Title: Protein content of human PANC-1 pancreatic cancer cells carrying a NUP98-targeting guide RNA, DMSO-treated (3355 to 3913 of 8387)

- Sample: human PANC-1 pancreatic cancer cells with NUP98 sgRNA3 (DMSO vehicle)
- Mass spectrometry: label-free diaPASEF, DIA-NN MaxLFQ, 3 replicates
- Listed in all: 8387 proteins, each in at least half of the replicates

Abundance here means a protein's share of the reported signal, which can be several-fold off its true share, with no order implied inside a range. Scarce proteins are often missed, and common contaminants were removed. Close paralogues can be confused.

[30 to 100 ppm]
symbol	protein name
ABCG2	Broad substrate specificity ATP-binding cassette transporter ABCG2
ABI2	Abl interactor 2
ABT1	Activator of basal transcription 1
ACOX3	Peroxisomal acyl-coenzyme A oxidase 3
ACP2	Lysosomal acid phosphatase
ACTR10	Actin-related protein 10
ACYP1	Acylphosphatase-1
AGPAT5	1-acyl-sn-glycerol-3-phosphate acyltransferase epsilon
AKAP8L	A-kinase anchor protein 8-like
AKR7L	Aflatoxin B1 aldehyde reductase member 4
ALG1	Chitobiosyldiphosphodolichol beta-mannosyltransferase
ALG13	UDP-N-acetylglucosamine transferase subunit ALG13
ALG2	Alpha-1,3/1,6-mannosyltransferase ALG2
ALG5	Dolichyl-phosphate beta-glucosyltransferase
ALG9	Alpha-1,2-mannosyltransferase ALG9
ALKBH2	DNA oxidative demethylase ALKBH2
ALKBH8	tRNA (carboxymethyluridine(34)-5-O)-methyltransferase ALKBH8
ANAPC1	Anaphase-promoting complex subunit 1
ANAPC2	Anaphase-promoting complex subunit 2
ANAPC4	Anaphase-promoting complex subunit 4
ANK1	Ankyrin-1
ANKRD40	Ankyrin repeat domain-containing protein 40
APAF1	Apoptotic protease-activating factor 1
APOBEC3C	DNA dC->dU-editing enzyme APOBEC-3C
APP	Amyloid-beta precursor protein
ARFGAP2	ADP-ribosylation factor GTPase-activating protein 2
ARHGAP29	Rho GTPase-activating protein 29
ARHGAP35	Rho GTPase-activating protein 35
ARIH1	E3 ubiquitin-protein ligase ARIH1
ARL6IP4	ADP-ribosylation factor-like protein 6-interacting protein 4
ARMT1	Damage-control phosphatase ARMT1
ARPP19	cAMP-regulated phosphoprotein 19
ARSA	Arylsulfatase A
AS3MT	Arsenite methyltransferase
ASB9	Ankyrin repeat and SOCS box protein 9
ASPSCR1	Tether containing UBX domain for GLUT4
ATG16L1	Autophagy-related protein 16-1
ATG4A	Cysteine protease ATG4A
ATP2C1	Calcium-transporting ATPase type 2C member 1
ATP6V0A2	V-type proton ATPase 116 kDa subunit a 2
ATP6V1F	V-type proton ATPase subunit F
ATRX	Transcriptional regulator ATRX
AXL	Tyrosine-protein kinase receptor UFO
B3GLCT	Beta-1,3-glucosyltransferase
B4GALT1	Beta-1,4-galactosyltransferase 1
B4GAT1	Beta-1,4-glucuronyltransferase 1
BCAT2	Branched-chain-amino-acid aminotransferase, mitochondrial
BCKDHA	2-oxoisovalerate dehydrogenase subunit alpha, mitochondrial
BCL2L13	Bcl-2-like protein 13
BIRC6	Dual E2 ubiquitin-conjugating enzyme/E3 ubiquitin-protein ligase BIRC6
BTAF1	TATA-binding protein-associated factor 172
C1orf122	Uncharacterized protein C1orf122
C1orf43	Protein C1orf43
CALCOCO2	Calcium-binding and coiled-coil domain-containing protein 2
CANT1	Soluble calcium-activated nucleotidase 1
CAV2	Caveolin-2
CBS	Cystathionine beta-synthase
CCDC106	Coiled-coil domain-containing protein 106
CCDC22	Coiled-coil domain-containing protein 22
CCDC50	Coiled-coil domain-containing protein 50
CCDC51	Mitochondrial potassium channel
CCDC86	Coiled-coil domain-containing protein 86
CCDC93	Coiled-coil domain-containing protein 93
CDC16	Cell division cycle protein 16 homolog
CDC27	Cell division cycle protein 27 homolog
CDCA5	Sororin
CDS2	Phosphatidate cytidylyltransferase 2
CEP131	Centrosomal protein of 131 kDa
CEP55	Centrosomal protein of 55 kDa
CFAP20	Cilia- and flagella-associated protein 20
CFAP298	Cilia- and flagella-associated protein 298
CFDP1	Craniofacial development protein 1
CGGBP1	CGG triplet repeat-binding protein 1
CHCHD1	Small ribosomal subunit protein mS37
CHCHD6	MICOS complex subunit MIC25
CHD1	Chromodomain-helicase-DNA-binding protein 1
CHDH	Choline dehydrogenase, mitochondrial
CHEK2	Serine/threonine-protein kinase Chk2
CHUK	Inhibitor of nuclear factor kappa-B kinase subunit alpha
CHURC1	Protein Churchill
CKMT1A	Creatine kinase U-type, mitochondrial
CLASP2	CLIP-associating protein 2
CLK4	Dual specificity protein kinase CLK4
CLN6	Ceroid-lipofuscinosis neuronal protein 6
CMC2	COX assembly mitochondrial protein 2 homolog
CNOT10	CCR4-NOT transcription complex subunit 10
CNOT2	CCR4-NOT transcription complex subunit 2
CNOT6	CCR4-NOT transcription complex subunit 6
CNTROB	Centrobin
COMMD1	COMM domain-containing protein 1
COMMD9	COMM domain-containing protein 9
COPRS	Coordinator of PRMT5 and differentiation stimulator
COQ6	Ubiquinone biosynthesis monooxygenase COQ6, mitochondrial
COX15	Heme A synthase COX15
COX19	Cytochrome c oxidase assembly protein COX19
COX7A2L	Cytochrome c oxidase subunit 7A2-like, mitochondrial
CPPED1	Serine/threonine-protein phosphatase CPPED1
CREB1	Cyclic AMP-responsive element-binding protein 1
CRIM1	Cysteine-rich motor neuron 1 protein
CSNK1G3	Casein kinase I isoform gamma-3
CUL7	Cullin-7
DAG1	Dystroglycan 1
DAXX	Death domain-associated protein 6
DCTN6	Dynactin subunit 6
DDI2	Protein DDI1 homolog 2
DDX19B	ATP-dependent RNA helicase DDX19B
DDX43	Probable ATP-dependent RNA helicase DDX43
DDX51	ATP-dependent RNA helicase DDX51
DENND10	DENN domain-containing protein 10
DHRS7B	Dehydrogenase/reductase SDR family member 7B
DHX37	Probable ATP-dependent RNA helicase DHX37
DIAPH2	Protein diaphanous homolog 2
DMAP1	DNA methyltransferase 1-associated protein 1
DNAJC19	Mitochondrial import inner membrane translocase subunit TIM14
DNAJC5	DnaJ homolog subfamily C member 5
DOCK9	Dedicator of cytokinesis protein 9
DOP1B	Protein DOP1B
DPH5	Diphthine methyl ester synthase
DXO	Decapping and exoribonuclease protein
ECSIT	Evolutionarily conserved signaling intermediate in Toll pathway, mitochondrial
EDEM3	ER degradation-enhancing alpha-mannosidase-like protein 3
EEFSEC	Selenocysteine-specific elongation factor
EID2	EP300-interacting inhibitor of differentiation 2
EIF1AD	Probable RNA-binding protein EIF1AD
EIF2D	Eukaryotic translation initiation factor 2D
EIPR1	EARP and GARP complex-interacting protein 1
ELOVL2	Very long chain fatty acid elongase 2
ELP1	Elongator complex protein 1
EMC10	ER membrane protein complex subunit 10
EMC2	ER membrane protein complex subunit 2
EMC3	ER membrane protein complex subunit 3
EP300	Histone acetyltransferase p300
EPCAM	Epithelial cell adhesion molecule
ERCC2	General transcription and DNA repair factor IIH helicase subunit XPD
ERCC4	DNA repair endonuclease XPF
ERGIC3	Endoplasmic reticulum-Golgi intermediate compartment protein 3
EXOC3	Exocyst complex component 3
EXOC5	Exocyst complex component 5
EXOC6	Exocyst complex component 6
EXOC7	Exocyst complex component 7
EXOC8	Exocyst complex component 8
EXOSC6	Exosome complex component MTR3
EZH2	Histone-lysine N-methyltransferase EZH2
FAHD2A	Oxaloacetate tautomerase FAHD2A, mitochondrial
FAM114A1	Protein NOXP20
FAM120B	Constitutive coactivator of peroxisome proliferator-activated receptor gamma
FAM136A	Protein FAM136A
FAM241B	Protein FAM241B
FAM83D	Protein FAM83D
FAM91A1	Protein FAM91A1
FBXO22	F-box only protein 22
FBXO38	F-box only protein 38
FBXO44	F-box only protein 44
FBXO6	F-box only protein 6
FBXW9	F-box/WD repeat-containing protein 9
FCF1	rRNA-processing protein FCF1 homolog
FECH	Ferrochelatase, mitochondrial
FHIP2A	FHF complex subunit HOOK interacting protein 2A
FKBP14	Peptidyl-prolyl cis-trans isomerase FKBP14
FMC1	Protein FMC1 homolog
FMNL2	Formin-like protein 2
FMNL3	Formin-like protein 3
FN3K	Fructosamine-3-kinase
FNTA	Protein farnesyltransferase/geranylgeranyltransferase type-1 subunit alpha
FNTB	Protein farnesyltransferase subunit beta
FOCAD	Focadhesin
FOXO3	Forkhead box protein O3
FOXRED1	FAD-dependent oxidoreductase domain-containing protein 1
FRG1	Protein FRG1
FTL	Ferritin light chain
GALK2	N-acetylgalactosamine kinase
GATB	Glutamyl-tRNA(Gln) amidotransferase subunit B, mitochondrial
GATC	Glutamyl-tRNA(Gln) amidotransferase subunit C, mitochondrial
GCC1	GRIP and coiled-coil domain-containing protein 1
GCDH	Glutaryl-CoA dehydrogenase, mitochondrial
GCLC	Glutamate--cysteine ligase catalytic subunit
GFER	FAD-linked sulfhydryl oxidase ALR
GINS3	DNA replication complex GINS protein PSF3
GIT1	ARF GTPase-activating protein GIT1
GLA	Alpha-galactosidase A
GLG1	Golgi apparatus protein 1
GLRX5	Glutaredoxin-related protein 5, mitochondrial
GNAQ	Guanine nucleotide-binding protein G(q) subunit alpha
GNB4	Guanine nucleotide-binding protein subunit beta-4
GOLGA3	Golgin subfamily A member 3
GOLIM4	Golgi integral membrane protein 4
GOSR2	Golgi SNAP receptor complex member 2
GPAA1	GPI-anchor transamidase component GPAA1
GPATCH8	G patch domain-containing protein 8
GPX7	Glutathione peroxidase 7
GRN	Progranulin
GSDME	Gasdermin-E
GSK3B	Glycogen synthase kinase-3 beta
GTF2A2	Transcription initiation factor IIA subunit 2
GTF2E1	General transcription factor IIE subunit 1
GTF2H2C	General transcription factor IIH subunit 2-like protein
GTF3C5	General transcription factor 3C polypeptide 5
H6PD	GDH/6PGL endoplasmic bifunctional protein
HAGH	Hydroxyacylglutathione hydrolase, mitochondrial
HDAC6	Protein deacetylase HDAC6
HEATR3	HEAT repeat-containing protein 3
HEATR5B	HEAT repeat-containing protein 5B
HIKESHI	Protein Hikeshi
HJURP	Holliday junction recognition protein
HOOK3	Protein Hook homolog 3
HSP90AB3P	Putative heat shock protein HSP 90-beta-3
HSPA13	Heat shock 70 kDa protein 13
HTT	Huntingtin
HUS1	Checkpoint protein HUS1
IBA57	Iron-sulfur cluster assembly factor IBA57, mitochondrial
IFT25	Intraflagellar transport protein 25 homolog
IFT81	Intraflagellar transport protein 81 homolog
IKBKG	NF-kappa-B essential modulator
IMP4	U3 small nucleolar ribonucleoprotein protein IMP4
INCENP	Inner centromere protein
INIP	SOSS complex subunit C
INO80	Chromatin-remodeling ATPase INO80
INPP5F	Phosphatidylinositide phosphatase SAC2
INTS11	Integrator complex subunit 11
INTS13	Integrator complex subunit 13
INTS6	Integrator complex subunit 6
IQSEC2	IQ motif and SEC7 domain-containing protein 2
IRF2BPL	Probable E3 ubiquitin-protein ligase IRF2BPL
ITCH	E3 ubiquitin-protein ligase Itchy homolog
JAK1	Tyrosine-protein kinase JAK1
KEAP1	Kelch-like ECH-associated protein 1
KHDRBS3	KH domain-containing, RNA-binding, signal transduction-associated protein 3
KIAA1671	Uncharacterized protein KIAA1671
KIDINS220	Kinase D-interacting substrate of 220 kDa
KIF13A	Kinesin-like protein KIF13A
KIF22	Kinesin-like protein KIF22
KIF3A	Kinesin-like protein KIF3A
KIFAP3	Kinesin-associated protein 3
KLHL4	Kelch-like protein 4
KNTC1	Kinetochore-associated protein 1
KRI1	Protein KRI1 homolog
LACTB	Serine beta-lactamase-like protein LACTB, mitochondrial
LAMB1	Laminin subunit beta-1
LAMTOR2	Ragulator complex protein LAMTOR2
LAMTOR3	Ragulator complex protein LAMTOR3
LIMD1	LIM domain-containing protein 1
LMF1	Lipase maturation factor 1
LMF2	Lipase maturation factor 2
LRRC20	Leucine-rich repeat-containing protein 20
LRRC42	Leucine-rich repeat-containing protein 42
LRRC8C	Volume-regulated anion channel subunit LRRC8C
LRSAM1	E3 ubiquitin-protein ligase LRSAM1
LUZP1	Leucine zipper protein 1
LZTFL1	Leucine zipper transcription factor-like protein 1
MAD1L1	Mitotic spindle assembly checkpoint protein MAD1
MALSU1	Mitochondrial assembly of ribosomal large subunit protein 1
MALT1	Mucosa-associated lymphoid tissue lymphoma translocation protein 1
MAN2A1	Alpha-mannosidase 2
MAP3K4	Mitogen-activated protein kinase kinase kinase 4
MAP4K4	Mitogen-activated protein kinase kinase kinase kinase 4
MCCC1	Methylcrotonoyl-CoA carboxylase subunit alpha, mitochondrial
MCU	Calcium uniporter protein, mitochondrial
MDP1	Magnesium-dependent phosphatase 1
ME3	NADP-dependent malic enzyme, mitochondrial
MED24	Mediator of RNA polymerase II transcription subunit 24
MEN1	Menin
METTL13	eEF1A lysine and N-terminal methyltransferase
MGMT	Methylated-DNA--protein-cysteine methyltransferase
MICAL2	[F-actin]-monooxygenase MICAL2
MICALL2	MICAL-like protein 2
MID1	E3 ubiquitin-protein ligase Midline-1
MIPEP	Mitochondrial intermediate peptidase
MLLT1	Protein ENL
MMTAG2	Multiple myeloma tumor-associated protein 2
MOV10	Helicase MOV-10
MRI1	Methylthioribose-1-phosphate isomerase
MRPL2	Large ribosomal subunit protein uL2m
MRPL32	Large ribosomal subunit protein bL32m
MRPL51	Large ribosomal subunit protein mL51
MRPL54	Large ribosomal subunit protein mL54
MRPL55	Large ribosomal subunit protein mL55
MRPL57	Large ribosomal subunit protein mL63
MRRF	Ribosome-recycling factor, mitochondrial
MSH3	DNA mismatch repair protein Msh3
MSI2	RNA-binding protein Musashi homolog 2
MT-ATP8	ATP synthase F(0) complex subunit 8
MTA1	Metastasis-associated protein MTA1
MTCH1	Mitochondrial carrier homolog 1
MTCL2	Microtubule cross-linking factor 2
MTG1	Mitochondrial ribosome-associated GTPase 1
MTHFS	5-formyltetrahydrofolate cyclo-ligase
MTIF2	Translation initiation factor IF-2, mitochondrial
MTMR2	Phosphatidylinositol-3,5-bisphosphate 3-phosphatase MTMR2
MTRR	Methionine synthase reductase
MYO5A	Unconventional myosin-Va
NACC1	Nucleus accumbens-associated protein 1
NBN	Nibrin
NCAPG2	Condensin-2 complex subunit G2
NCK1	SH2/SH3 adapter protein NCK1
NCKIPSD	NCK-interacting protein with SH3 domain
NCOA5	Nuclear receptor coactivator 5
NDC1	Nucleoporin NDC1
NDC80	Kinetochore protein NDC80 homolog
NDUFA7	NADH dehydrogenase [ubiquinone] 1 alpha subcomplex subunit 7
NDUFAF7	Protein arginine methyltransferase NDUFAF7, mitochondrial
NELFA	Negative elongation factor A
NEMF	Ribosome quality control complex subunit NEMF
NFS1	Cysteine desulfurase
NISCH	Nischarin
NME4	Nucleoside diphosphate kinase, mitochondrial
NMI	N-myc-interactor
NOL12	Nucleolar protein 12
NOM1	Nucleolar MIF4G domain-containing protein 1
NOP14	Nucleolar protein 14
NOP53	Ribosome biogenesis protein NOP53
NPTN	Neuroplastin
NT5C3B	7-methylguanosine phosphate-specific 5'-nucleotidase
NUDT11	Diphosphoinositol polyphosphate phosphohydrolase 3-beta
NUDT16	U8 snoRNA-decapping enzyme
NUDT16L1	Tudor-interacting repair regulator protein
NUF2	Kinetochore protein Nuf2
OCLN	Occludin
ORC4	Origin recognition complex subunit 4
OTUD4	OTU domain-containing protein 4
OXA1L	Mitochondrial inner membrane protein OXA1L
OXCT1	Succinyl-CoA:3-ketoacid coenzyme A transferase 1, mitochondrial
P3H3	Prolyl 3-hydroxylase 3
PAPOLA	Poly(A) polymerase alpha
PARL	Presenilin-associated rhomboid-like protein, mitochondrial
PARP4	Protein mono-ADP-ribosyltransferase PARP4
PATL1	Protein PAT1 homolog 1
PAWR	PRKC apoptosis WT1 regulator protein
PAXBP1	PAX3- and PAX7-binding protein 1
PCGF6	Polycomb group RING finger protein 6
PCID2	PCI domain-containing protein 2
PCK2	Phosphoenolpyruvate carboxykinase [GTP], mitochondrial
PEX13	Peroxisomal membrane protein PEX13
PFKFB2	6-phosphofructo-2-kinase/fructose-2,6-bisphosphatase 2
PGS1	CDP-diacylglycerol--glycerol-3-phosphate 3-phosphatidyltransferase, mitochondrial
PHF10	PHD finger protein 10
PHF14	PHD finger protein 14
PHF23	PHD finger protein 23
PHLDA1	Pleckstrin homology-like domain family A member 1
PHRF1	PHD and RING finger domain-containing protein 1
PIGK	GPI-anchor transamidase
PIGS	GPI-anchor transamidase component PIGS
PIGT	GPI-anchor transamidase component PIGT
PIP5K1A	Phosphatidylinositol 4-phosphate 5-kinase type-1 alpha
PKLR	Pyruvate kinase PKLR
PKN1	Serine/threonine-protein kinase N1
PLD1	Phospholipase D1
PLD3	5'-3' exonuclease PLD3
PMS1	PMS1 protein homolog 1
POC5	Centrosomal protein POC5
POLD2	DNA polymerase delta subunit 2
POLD3	DNA polymerase delta subunit 3
POLR1B	DNA-directed RNA polymerase I subunit RPA2
POLR2K	DNA-directed RNA polymerases I, II, and III subunit RPABC4
POLRMT	DNA-directed RNA polymerase, mitochondrial
POM121C	Nuclear envelope pore membrane protein POM 121C
POP4	Ribonuclease P protein subunit p29
PPCDC	Phosphopantothenoylcysteine decarboxylase
PPFIA1	Liprin-alpha-1
PPHLN1	Periphilin-1
PPOX	Protoporphyrinogen oxidase
PPP1R13L	RelA-associated inhibitor
PPP2R2D	Serine/threonine-protein phosphatase 2A 55 kDa regulatory subunit B delta isoform
PPP2R5B	Serine/threonine-protein phosphatase 2A 56 kDa regulatory subunit beta isoform
PRAME	Melanoma antigen preferentially expressed in tumors
PREPL	Prolyl endopeptidase-like
PRIM1	DNA primase small subunit
PRKD2	Serine/threonine-protein kinase D2
PRR14L	Protein PRR14L
PSMB8	Proteasome subunit beta type-8
PTDSS2	Phosphatidylserine synthase 2
PTPN9	Tyrosine-protein phosphatase non-receptor type 9
QDPR	Dihydropteridine reductase
QSER1	Glutamine and serine-rich protein 1
RAB3IP	Rab-3A-interacting protein
RAB4A	Ras-related protein Rab-4A
RABEP1	Rab GTPase-binding effector protein 1
RABEPK	Rab9 effector protein with kelch motifs
RABGGTA	Geranylgeranyl transferase type-2 subunit alpha
RABGGTB	Geranylgeranyl transferase type-2 subunit beta
RAD17	Cell cycle checkpoint protein RAD17
RAF1	RAF proto-oncogene serine/threonine-protein kinase
RANBP9	Ran-binding protein 9
RB1	Retinoblastoma-associated protein
RB1CC1	RB1-inducible coiled-coil protein 1
RBFA	Putative ribosome-binding factor A, mitochondrial
RBFOX2	RNA binding protein fox-1 homolog 2
RBM26	RNA-binding protein 26
RBM27	RNA-binding protein 27
RBM38	RNA-binding protein 38
RBMS1	RNA-binding motif, single-stranded-interacting protein 1
RCC1L	RCC1-like G exchanging factor-like protein
RCOR3	REST corepressor 3
RDH14	Retinol dehydrogenase 14
RELCH	RAB11-binding protein RELCH
RETREG3	Reticulophagy regulator 3
RFC1	Replication factor C subunit 1
RFK	Riboflavin kinase
RIDA	2-iminobutanoate/2-iminopropanoate deaminase
RIN1	Ras and Rab interactor 1
RIOK3	Serine/threonine-protein kinase RIO3
RIOX1	Ribosomal oxygenase 1
RLIG1	RNA ligase 1
RMDN3	Regulator of microtubule dynamics protein 3
RMND5A	E3 ubiquitin-protein transferase RMND5A
RNASEH2B	Ribonuclease H2 subunit B
RNF113A	E3 ubiquitin-protein ligase RNF113A
RNF214	RING finger protein 214
RNF25	E3 ubiquitin-protein ligase RNF25
RNF40	E3 ubiquitin-protein ligase BRE1B
ROCK1	Rho-associated protein kinase 1
RPF1	Ribosome production factor 1
RPIA	Ribose-5-phosphate isomerase
RPP25	Ribonuclease P protein subunit p25
RPS19BP1	Active regulator of SIRT1
RRAS2	Ras-related protein R-Ras2
RSRC2	Arginine/serine-rich coiled-coil protein 2
RTL8C	Retrotransposon Gag-like protein 8C
RTN4IP1	NAD(P)H oxidoreductase RTN4IP1, mitochondrial
RUFY2	RUN and FYVE domain-containing protein 2
SAP30	Histone deacetylase complex subunit SAP30
SCARB1	Scavenger receptor class B member 1
SDAD1	Protein SDA1 homolog
SDF4	45 kDa calcium-binding protein
SDR39U1	Epimerase family protein SDR39U1
SEC14L2	SEC14-like protein 2
SEC24B	Protein transport protein Sec24B
SEC24D	Protein transport protein Sec24D
SEC61A1	Protein transport protein Sec61 subunit alpha isoform 1
SEPTIN8	Septin-8
SETD7	Histone-lysine N-methyltransferase SETD7
SEZ6L2	Seizure 6-like protein 2
SFXN4	Sideroflexin-4
SGSH	N-sulphoglucosamine sulphohydrolase
SH2D4A	SH2 domain-containing protein 4A
SHCBP1	SHC SH2 domain-binding protein 1
SIAE	Sialate O-acetylesterase
SIGMAR1	Sigma non-opioid intracellular receptor 1
SIN3A	Paired amphipathic helix protein Sin3a
SLC12A2	Solute carrier family 12 member 2
SLC29A1	Equilibrative nucleoside transporter 1
SLC35B2	Adenosine 3'-phospho 5'-phosphosulfate transporter 1
SLC4A2	Anion exchange protein 2
SLC7A1	High affinity cationic amino acid transporter 1
SLFN13	Schlafen family member 13
SLMAP	Sarcolemmal membrane-associated protein
SMAD4	Mothers against decapentaplegic homolog 4
SMG1	Serine/threonine-protein kinase SMG1
SMIM20	Small integral membrane protein 20
SMPD4	Sphingomyelin phosphodiesterase 4
SMYD3	Histone-lysine N-methyltransferase SMYD3
SNF8	Vacuolar-sorting protein SNF8
SNX17	Sorting nexin-17
SNX27	Sorting nexin-27
SOX9	Transcription factor SOX-9
SPAST	Spastin
SPDL1	Protein Spindly
SPG21	Maspardin
SPRYD4	SPRY domain-containing protein 4
STAMBPL1	AMSH-like protease
STAU2	Double-stranded RNA-binding protein Staufen homolog 2
STEEP1	STING ER exit protein
STK39	STE20/SPS1-related proline-alanine-rich protein kinase
STK4	Serine/threonine-protein kinase 4
STRBP	Spermatid perinuclear RNA-binding protein
STX12	Syntaxin-12
STX4	Syntaxin-4
STX5	Syntaxin-5
STX6	Syntaxin-6
STX8	Syntaxin-8
SUN2	SUN domain-containing protein 2
SUZ12	Polycomb protein SUZ12
SVIL	Supervillin
SYNJ2	Synaptojanin-2
TAF10	Transcription initiation factor TFIID subunit 10
TAF5	Transcription initiation factor TFIID subunit 5
TAOK1	Serine/threonine-protein kinase TAO1
TAP1	Antigen peptide transporter 1
TARBP1	tRNA (guanosine(18)-2'-O)-methyltransferase TARBP1
TAX1BP1	Tax1-binding protein 1
TBC1D9B	TBC1 domain family member 9B
TBCC	Tubulin-specific chaperone C
TBK1	Serine/threonine-protein kinase TBK1
TEX264	Testis-expressed protein 264
TFIP11	Tuftelin-interacting protein 11
THADA	tRNA (32-2'-O)-methyltransferase regulator THADA
THG1L	Probable tRNA(His) guanylyltransferase
THUMPD2	U6 snRNA (guanine-N(2))-methyltransferase THUMPD2
THYN1	Thymocyte nuclear protein 1
TIA1	Cytotoxic granule associated RNA binding protein TIA1
TIMM21	Mitochondrial import inner membrane translocase subunit Tim21
TMED5	Transmembrane emp24 domain-containing protein 5
TMED8	Protein TMED8
TMEM106B	Transmembrane protein 106B
TMEM11	Transmembrane protein 11, mitochondrial
TMEM126B	Complex I assembly factor TMEM126B, mitochondrial
TMEM165	Putative divalent cation/proton antiporter TMEM165
TMF1	TATA element modulatory factor
TMPPE	Transmembrane protein with metallophosphoesterase domain
TNKS1BP1	182 kDa tankyrase-1-binding protein
TOMM7	Mitochondrial import receptor subunit TOM7 homolog
TOP2B	DNA topoisomerase 2-beta
TOR1B	Torsin-1B
TOR4A	Torsin-4A
TP53I11	Tumor protein p53-inducible protein 11
TPMT	Thiopurine S-methyltransferase
TRAPPC4	Trafficking protein particle complex subunit 4
TRIAP1	TP53-regulated inhibitor of apoptosis 1
TRIM21	E3 ubiquitin-protein ligase TRIM21
TRIM33	E3 ubiquitin-protein ligase TRIM33
TRIM56	E3 ubiquitin-protein ligase TRIM56
TRIO	Triple functional domain protein
TRIP4	Activating signal cointegrator 1
TRMT5	tRNA (guanine(37)-N(1))-methyltransferase
TRUB1	Pseudouridylate synthase TRUB1
TSC22D4	TSC22 domain family protein 4
TSEN34	tRNA-splicing endonuclease subunit Sen34
TST	Thiosulfate sulfurtransferase
TTC27	Tetratricopeptide repeat protein 27
TUSC2	Tumor suppressor candidate 2
UBP1	Upstream-binding protein 1
UBR1	E3 ubiquitin-protein ligase UBR1
UBR5	E3 ubiquitin-protein ligase UBR5
UBR7	Putative E3 ubiquitin-protein ligase UBR7
UBXN4	UBX domain-containing protein 4
UNC119B	Protein unc-119 homolog B
UPF3B	Regulator of nonsense transcripts 3B
USP19	Ubiquitin carboxyl-terminal hydrolase 19
USP27X	Ubiquitin carboxyl-terminal hydrolase 27
USP47	Ubiquitin carboxyl-terminal hydrolase 47
UTP11	Probable U3 small nucleolar RNA-associated protein 11
VPS13C	Intermembrane lipid transfer protein VPS13C
VPS26C	Vacuolar protein sorting-associated protein 26C
VPS33B	Vacuolar protein sorting-associated protein 33B
VPS45	Vacuolar protein sorting-associated protein 45
VPS8	Vacuolar protein sorting-associated protein 8 homolog
VTI1A	Vesicle transport through interaction with t-SNAREs homolog 1A
VWA8	von Willebrand factor A domain-containing protein 8
WASF1	Actin-binding protein WASF1
WASH3P	Putative WAS protein family homolog 3
WDHD1	WD repeat and HMG-box DNA-binding protein 1
WDR19	WD repeat-containing protein 19
WDR6	tRNA (34-2'-O)-methyltransferase regulator WDR6
WDR70	WD repeat-containing protein 70
WIPF2	WAS/WASL-interacting protein family member 2
WRN	Bifunctional 3'-5' exonuclease/ATP-dependent helicase WRN
WWTR1	WW domain-containing transcription regulator protein 1
XPO4	Exportin-4
XRCC4	DNA repair protein XRCC4
XRN1	5'-3' exoribonuclease 1
YIPF2	Protein YIPF2
YRDC	Threonylcarbamoyl-AMP synthase
ZBTB7A	Zinc finger and BTB domain-containing protein 7A
ZFHX3	Zinc finger homeobox protein 3
ZMYM1	Zinc finger MYM-type protein 1
ZMYM3	Zinc finger MYM-type protein 3
ZMYND8	MYND-type zinc finger-containing chromatin reader ZMYND8
ZNF185	Zinc finger protein 185
ZNF217	Zinc finger protein 217
ZZEF1	Zinc finger ZZ-type and EF-hand domain-containing protein 1